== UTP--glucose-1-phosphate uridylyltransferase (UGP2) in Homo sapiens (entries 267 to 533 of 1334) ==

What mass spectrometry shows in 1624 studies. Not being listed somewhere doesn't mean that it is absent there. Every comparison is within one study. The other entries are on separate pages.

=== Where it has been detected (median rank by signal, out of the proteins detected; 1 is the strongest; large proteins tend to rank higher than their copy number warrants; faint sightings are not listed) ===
* thoracic aorta  no. 540 of 6800 (1 study)
* placental villi (Homo sapiens with Zika virus)  no. 380 of 3200 (1 study)
* monocyte-derived macrophages  no. 390 of 3400 (11 studies, middle half 240 to 710)
* HCC38 cells  no. 210 of 960 (1 study)
* myospheres  no. 330 of 2500 (1 study)
* articular cartilage  no. 420 of 3800 (2 studies, 74 to 760)
* BJ-5ta cells  no. 540 of 6400 (1 study)
* pancreatic tumor epithelium  no. 380 of 3200 (1 study)
* TT cells  no. 610 of 8100 (1 study)
* NCI-H838 cells  no. 380 of 3100 (1 study)
* TEX cells  no. 560 of 6800 (1 study)
* skin fibroblasts  no. 430 of 3900 (10 studies, middle half 300 to 500)
* endometrium  no. 430 of 4000 (1 study)
* myocardium  no. 360 of 2800 (1 study)
* low-grade serous ovarian carcinoma cell lines  no. 500 of 5500 (1 study)
* KM12L4a cells  no. 510 of 5600 (1 study)
* ABC-1 cells  no. 400 of 3300 (1 study)
* cholangiocytes  no. 600 of 7500 (1 study)
* liver sinusoidal endothelial cells  no. 570 of 6800 (1 study)
* NB1 cells  no. 630 of 8300 (2 studies, 590 to 670)
* middle temporal gyrus  no. 390 of 3200 (1 study)
* H4 neuroglioma cells  no. 410 of 3500 (1 study)
* renal proximal tubular epithelial cells (Homo sapiens with BK polyomavirus)  no. 600 of 7500 (1 study)
* Hep3B2.1-7 cells  no. 560 of 6600 (1 study)
* frontal cortex  no. 410 of 3500 (6 studies, 320 to 620)
* choroid plexus organoids  no. 550 of 6300 (1 study)
* Huh7 cells (Homo sapiens with Severe acute respiratory syndrome coronavirus 2)  no. 530 of 5900 (2 studies, 150 to 920)
* MRC-5 cells (Homo sapiens with Simian adenovirus Y25 with Severe acute respiratory syndrome coronavirus 2)  no. 540 of 5900 (1 study)
* sensorimotor cortex  no. 400 of 3200 (1 study)
* tumor  no. 550 of 6200 (1 study)
* BeWo b30 cells  no. 440 of 4000 (1 study)
* SiHa cells (Homo sapiens with Human papillomavirus type 16)  no. 440 of 3900 (1 study)
* rectal cancer  no. 440 of 4000 (1 study)
* dermal microvascular endothelial cells  no. 570 of 6700 (2 studies, 190 to 960)
* SCaBER cells  no. 520 of 5400 (1 study)
* Kasumi-1 cells  no. 470 of 4500 (3 studies, 360 to 970)
* A549 cells  no. 550 of 6100 (32 studies, middle half 470 to 760)
* renal proximal tubular epithelial cells  no. 620 of 7500 (1 study)
* enteroids  no. 570 of 6300 (1 study)
* microglia  no. 610 of 7200 (1 study)
* cardiac endothelial cells  no. 650 of 8400 (1 study)
* A-498 cells  no. 520 of 5300 (2 studies, 350 to 690)
* LM2 cells  no. 610 of 7400 (1 study)
* HFF-1 cells (Homo sapiens with Human betaherpesvirus 5)  no. 510 of 5100 (1 study)
* OCI cells  no. 380 of 2900 (1 study)
* pancreatic islets  no. 490 of 4700 (3 studies, 420 to 740)
* sperm  no. 370 of 2600 (9 studies, middle half 280 to 390)
* pancreatic tumor stroma  no. 320 of 1900 (1 study)
* medulla oblongata  no. 390 of 2900 (1 study)
* astrocytes (Homo sapiens with Severe acute respiratory syndrome coronavirus 2)  no. 540 of 5600 (1 study)
* placenta  no. 290 of 1600 (3 studies, 190 to 360)
* fibroblasts (Homo sapiens with Human betaherpesvirus 5)  no. 600 of 6900 (1 study)
* SK-N-SH cells (Homo sapiens with Severe acute respiratory syndrome coronavirus 2)  no. 500 of 4600 (1 study)
* intervertebral disc  no. 270 of 1400 (1 study)
* CaOV3 cells  no. 520 of 5000 (1 study)
* KBM-7 cells  no. 640 of 7500 (1 study)
* MRC-5 cells  no. 500 of 4700 (2 studies, 440 to 560)
* foreskin fibroblasts  no. 400 of 3000 (3 studies, 320 to 840)
* LS1034 cells  no. 660 of 7900 (1 study)
* MD55A3 cells  no. 650 of 7700 (1 study)
* honeycomb cyst airway  no. 440 of 3500 (1 study)
* U937 cells  no. 550 of 5400 (6 studies, 350 to 850)
* cerebral cortex  no. 510 of 4600 (6 studies, 300 to 930)
* giant cell tumor of bone cells  no. 630 of 7000 (1 study)
* testis  no. 470 of 3900 (2 studies, 290 to 640)
* glioblastoma  no. 440 of 3400 (8 studies, middle half 360 to 600)
* Huh7 cells (Homo sapiens with MERS coronavirus)  no. 620 of 6900 (1 study)
* olfactory mucosa  no. 430 of 3300 (1 study)
* carotid atherosclerotic plaque  no. 420 of 3000 (2 studies, 240 to 590)
* oral squamous cell carcinoma tissue  no. 310 of 1700 (1 study)
* Huh7 cells  no. 610 of 6500 (14 studies, middle half 440 to 1100)
* keratinocytes  no. 480 of 4100 (6 studies, 240 to 1100)
* differentiated neural progenitor cells  no. 580 of 5900 (1 study)
* mammary epithelial and breast cancer cell lines  no. 500 of 4300 (1 study)
* MOLT-4 cells  no. 570 of 5600 (2 studies, 500 to 640)
* colorectal tumor  no. 480 of 4000 (5 studies, 390 to 1100)
* NCI-H660 cells  no. 740 of 9500 (1 study)
* placental villi  no. 430 of 3200 (1 study)
* olfactory bulb  no. 420 of 3000 (2 studies, 360 to 480)
* inner annulus fibrosus  no. 240 of 970 (1 study)
* lung adenocarcinoma cells  no. 580 of 5600 (3 studies, 370 to 3500)
* HepG2 cells  no. 580 of 5700 (20 studies, middle half 470 to 760)
* CD4+ CAR-T cells  no. 550 of 5100 (1 study)
* LGG275 astrocytoma cells  no. 560 of 5300 (1 study)
* mammary gland  no. 240 of 950 (1 study)
* H1299 cells  no. 660 of 7300 (3 studies, 460 to 1000)
* bone marrow stromal stem cells  no. 470 of 3700 (1 study)
* iPSC-derived myoblasts  no. 590 of 5700 (1 study)
* mitral valve  no. 430 of 3000 (1 study)
* adipose tissue mast cells  no. 430 of 3000 (1 study)
* medulloblastoma  no. 690 of 7700 (2 studies, 580 to 800)
* NB4 cells  no. 550 of 4900 (2 studies, 390 to 720)
* SKOV3-IP1 cells  no. 630 of 6300 (1 study)
* HAP1 cells  no. 660 of 7000 (12 studies, middle half 570 to 1000)
* anus  no. 400 of 2600 (1 study)
* NCI-H1975 cells  no. 590 of 5500 (2 studies, 480 to 700)
* COR-L24 cells  no. 730 of 8500 (1 study)
* chronic lymphocytic leukemia cells  no. 500 of 3800 (3 studies, 280 to 580)
* MCF10A cells  no. 470 of 3400 (11 studies, middle half 430 to 640)
* valve interstitial cells  no. 700 of 7600 (1 study)
* iPSC-derived neurons  no. 660 of 6800 (6 studies, 290 to 1500)
* Calu-3 cells  no. 700 of 7400 (2 studies, 650 to 740)
* oral squamous cell carcinoma  no. 550 of 4600 (1 study)
* ovarian clear cell carcinoma cells  no. 640 of 6100 (1 study)
* C3A cells  no. 480 of 3400 (1 study)
* leukemic stem/progenitor cells  no. 720 of 7800 (1 study)
* OCI-AML5 cells  no. 620 of 5900 (1 study)
* aortic valve  no. 500 of 3800 (1 study)
* BT-20 cells  no. 630 of 6000 (2 studies, 610 to 660)
* ileal surface epithelium  no. 260 of 1100 (1 study)
* infrarenal aorta  no. 400 of 2300 (1 study)
* iris  no. 430 of 2800 (1 study)
* urothelial tumor cells  no. 500 of 3700 (1 study)
* bone marrow mesenchymal progenitor cells  no. 480 of 3500 (1 study)
* urothelial tumoroids  no. 510 of 3800 (1 study)
* lung  no. 470 of 3200 (10 studies, middle half 430 to 550)
* SNU-475 cells  no. 260 of 1000 (1 study)
* peripheral blood leukemia cells  no. 620 of 5600 (3 studies, 530 to 830)
* naive B cells  no. 480 of 3300 (2 studies, 440 to 510)
* A549-ACE2 cells (Homo sapiens with Severe acute respiratory syndrome-related coronavirus)  no. 620 of 5700 (1 study)
* iPSC-derived macrophages  no. 560 of 4500 (4 studies, 260 to 1000)
* intervertebral disc (Homo sapiens with Mycobacterium tuberculosis)  no. 310 of 1400 (1 study)
* MM.1S cells  no. 620 of 5600 (8 studies, middle half 520 to 990)
* right atrial appendage  no. 520 of 3900 (1 study)
* ARPE-19 cells  no. 680 of 6600 (2 studies, 590 to 760)
* kidney tubules  no. 590 of 5000 (1 study)
* cancer-associated fibroblasts  no. 680 of 6700 (2 studies, 190 to 1200)
* bile duct  no. 570 of 4600 (1 study)
* KG-1a cells  no. 650 of 6000 (1 study)
* endothelial cells  no. 560 of 4300 (1 study)
* A549-ACE2 cells (Homo sapiens with Severe acute respiratory syndrome coronavirus 2)  no. 640 of 5700 (3 studies, 480 to 1600)
* epidermis of skin equivalent  no. 510 of 3700 (1 study)
* endothelial colony forming cells  no. 780 of 8300 (1 study)
* A549-ACE2 cells  no. 640 of 5700 (3 studies, 530 to 1700)
* CD8+ T cells  no. 420 of 2400 (4 studies, 350 to 560)
* colorectal cancer organoids  no. 580 of 4600 (4 studies, 230 to 850)
* SNU-423 cells  no. 700 of 6600 (1 study)
* surgical drain fluid  no. 350 of 1700 (1 study)
* HFF-1 cells (Homo sapiens with Monkeypox virus)  no. 470 of 3000 (1 study)
* MUTZ-3 cells  no. 560 of 4200 (1 study)
* SCC13 cells  no. 570 of 4400 (1 study)
* cancer cell lines  no. 720 of 6900 (2 studies, 360 to 1100)
* astrocytes (Homo sapiens with Human immunodeficiency virus 1 with Severe acute respiratory syndrome coronavirus 2)  no. 640 of 5600 (1 study)
* exocrine pancreas parenchyma  no. 430 of 2500 (1 study)
* cerebellum  no. 530 of 3700 (5 studies, 420 to 1500)
* lymph node perfusate  no. 330 of 1500 (1 study)
* thymus  no. 480 of 3100 (1 study)
* mobilized peripheral blood CD34+ cells  no. 790 of 8300 (1 study)
* Ishikawa cells  no. 640 of 5400 (2 studies, 360 to 910)
* teratoma  no. 510 of 3400 (1 study)
* MNT-1 cells  no. 660 of 5800 (2 studies, 470 to 850)
* skin mast cells  no. 470 of 2900 (1 study)
* pancreas  no. 520 of 3600 (6 studies, 470 to 940)
* HCC1937 cells  no. 560 of 4100 (1 study)
* DU145 cells  no. 690 of 6200 (2 studies, 670 to 710)
* LOUCY cells  no. 530 of 3600 (1 study)
* terminal ileum  no. 340 of 1500 (1 study)
* Ramos cells  no. 590 of 4500 (5 studies, 410 to 940)
* macrophages  no. 530 of 3600 (2 studies, 410 to 650)
* KURAMOCHI cells  no. 630 of 5100 (1 study)
* HBEC3-KT cells  no. 600 of 4600 (1 study)
* trophectoderm stem cells  no. 480 of 3000 (1 study)
* neural stem cells  no. 810 of 8400 (2 studies, 780 to 840)
* maternal-fetal contact region  no. 310 of 1200 (1 study)
* semen  no. 320 of 1300 (2 studies, 300 to 340)
* MEL202 R625G-DEG cells  no. 800 of 7900 (1 study)
* hTERT RPE-1 cells  no. 760 of 7100 (3 studies, 520 to 800)
* outer annulus fibrosus  no. 350 of 1500 (1 study)
* H226 cells  no. 510 of 3100 (1 study)
* P12-ICHIKAWA cells  no. 520 of 3300 (1 study)
* induced regulatory T cells  no. 530 of 3500 (1 study)
* thrombus  no. 380 of 1800 (2 studies, 330 to 430)
* red blood cells  no. 250 of 760 (5 studies, 220 to 320)
* GP2d cells  no. 720 of 6200 (1 study)
* B cells  no. 490 of 2900 (3 studies, 330 to 1000)
* bone marrow plasma cells  no. 640 of 4900 (2 studies, 230 to 1000)
* sputum  no. 390 of 1800 (3 studies, 380 to 470)
* adrenal gland  no. 730 of 6300 (3 studies, 560 to 1200)
* cerebellar cortex  no. 310 of 1100 (2 studies, 290 to 330)
* thyroid gland  no. 580 of 4000 (3 studies, 440 to 960)
* OPM-2 cells  no. 830 of 8100 (1 study)
* cardiac microtissue  no. 530 of 3300 (1 study)
* transplanted colon organoids  no. 630 of 4700 (1 study)
* amygdala  no. 380 of 1700 (1 study)
* lymph node  no. 410 of 2000 (1 study)
* medulloblastoma tumor  no. 840 of 8300 (1 study)
* dermal lymphatic endothelial cells  no. 630 of 4600 (1 study)
* pancreatic ductal adenocarcinoma xenograft (Homo sapiens with Mus musculus)  no. 490 of 2800 (1 study)
* LM3 cells  no. 680 of 5300 (1 study)
* exocrine pancreas  no. 710 of 5800 (2 studies, 690 to 740)
* Huh-7 Lunet cells  no. 490 of 2700 (1 study)
* SK-N-SH cells (Homo sapiens with West Nile virus)  no. 530 of 3200 (1 study)
* KGN cells  no. 600 of 4100 (3 studies, 500 to 1000)
* iPSC-derived dopaminergic neurons  no. 880 of 8800 (1 study)
* epidermis  no. 410 of 1900 (3 studies, 340 to 570)
* HT-29 cells  no. 800 of 7100 (6 studies, 340 to 1500)
* A549 cells (Homo sapiens with Influenza A virus)  no. 790 of 7100 (4 studies, 480 to 1200)
* THP-1 macrophages  no. 600 of 4000 (10 studies, middle half 520 to 890)
* NUGC cells  no. 450 of 2200 (1 study)
* THP-1 cells (Homo sapiens with Semliki Forest virus)  no. 660 of 4900 (1 study)
* monocytes (Homo sapiens with Zika virus)  no. 510 of 2800 (1 study)
* leukocytes  no. 280 of 880 (1 study)
* THP-1 cells  no. 640 of 4400 (18 studies, middle half 550 to 890)
* brain  no. 660 of 4700 (5 studies, 390 to 1400)
* HaCaT cells (Homo sapiens with Human alphaherpesvirus 1)  no. 730 of 5800 (1 study)
* HMy2.C1R cells  no. 840 of 7700 (1 study)
* BT40 cells  no. 660 of 4600 (1 study)
* gastric cancer cell lines  no. 840 of 7500 (1 study)
* colon organoids  no. 560 of 3300 (3 studies, 480 to 800)
* breast tumor  no. 550 of 3200 (9 studies, middle half 320 to 740)
* SW480 cells  no. 780 of 6500 (9 studies, middle half 470 to 820)
* prefrontal cortex  no. 390 of 1600 (3 studies, 190 to 420)
* gastric tumor tissue  no. 380 of 1500 (1 study)
* SUP-T1 cells  no. 510 of 2700 (2 studies, 480 to 530)
* astrocytes  no. 620 of 4000 (3 studies, 420 to 680)
* SKM-1 cells  no. 760 of 6000 (1 study)
* HMEC-1 cells  no. 570 of 3300 (1 study)
* lens  no. 290 of 880 (2 studies, 220 to 370)
* SK-N-SH cells (Homo sapiens with Japanese encephalitis virus)  no. 560 of 3200 (1 study)
* dermis  no. 420 of 1800 (2 studies, 410 to 420)
* cerebellar white matter  no. 300 of 890 (1 study)
* drain fluid  no. 380 of 1500 (1 study)
* monocytes  no. 530 of 2900 (4 studies, 370 to 840)
* cytotrophoblast progenitor cells  no. 540 of 2900 (1 study)
* white matter  no. 510 of 2600 (5 studies, 400 to 700)
* HD-MB03 cells  no. 660 of 4300 (2 studies, 520 to 790)
* skin  no. 590 of 3400 (11 studies, middle half 410 to 760)
* aortic endothelial cells  no. 790 of 6100 (2 studies, 550 to 1000)
* glioma stem cells  no. 840 of 7000 (3 studies, 210 to 1300)
* pancreatic stellate cells  no. 520 of 2600 (2 studies, 450 to 590)
* PC-3 cells  no. 770 of 5800 (8 studies, middle half 580 to 1200)
* OCI-AML3 cells  no. 670 of 4300 (3 studies, 560 to 890)
* spinal cord  no. 290 of 820 (1 study)
* HK-2 cells (Homo sapiens with Severe acute respiratory syndrome coronavirus 2)  no. 670 of 4300 (1 study)
* NIH:OVCAR-3 cells  no. 710 of 4900 (1 study)
* A1847 cells  no. 670 of 4400 (1 study)
* PNT1A cells  no. 740 of 5300 (1 study)
* NCI-H1650 cells  no. 590 of 3300 (1 study)
* low-grade serous ovarian cancer cells  no. 590 of 3400 (1 study)
* KM12C cells  no. 840 of 6800 (1 study)
* LNCaP AI cells  no. 840 of 6700 (1 study)
* BT-549 cells  no. 790 of 5900 (4 studies, 550 to 1100)
* HPB-ALL cells  no. 580 of 3200 (1 study)
* AC16 cells  no. 820 of 6500 (2 studies, 740 to 910)
* PANC-1 and stellate cell co-culture  no. 480 of 2200 (1 study)
* cultured cancer cells  no. 940 of 8300 (1 study)
* RPE1 cells  no. 640 of 3800 (4 studies, 470 to 740)
* SUM159PT cells  no. 780 of 5600 (5 studies, 470 to 1100)
* tumor pericytes  no. 780 of 5600 (1 study)
* A375 cells  no. 800 of 5900 (14 studies, middle half 550 to 1100)
* iPSC-derived midbrain dopaminergic neurons  no. 860 of 6800 (2 studies, 850 to 860)
* paraganglioma  no. 610 of 3500 (1 study)
* Panc 10.05 cells  no. 770 of 5500 (1 study)
* iPSC-derived endothelial cells  no. 860 of 6700 (1 study)
* induced neurons  no. 800 of 5900 (5 studies, 510 to 1300)
* hippocampus  no. 680 of 4100 (4 studies, 300 to 850)
* LX-2 cells  no. 900 of 7300 (2 studies, 790 to 1000)
* AsPC-1 cells  no. 660 of 4000 (3 studies, 630 to 700)
* UMRC-2 cells  no. 520 of 2400 (1 study)
* SNU-C5 cells (Homo sapiens with Escherichia coli)  no. 1000 of 9100 (1 study)
* VL-17A cells  no. 830 of 6100 (1 study)
* Panc-1 cells  no. 800 of 5600 (8 studies, middle half 640 to 970)
* coronary artery endothelial cells  no. 670 of 3900 (4 studies, 500 to 700)
* OVSAHO cells  no. 750 of 5000 (1 study)
* tear fluid and conjunctival cells  no. 350 of 1100 (1 study)
* MKL-1 cells (Homo sapiens with Merkel cell polyomavirus)  no. 670 of 3900 (1 study)
* Burkitt lymphoma tumor  no. 740 of 4900 (1 study)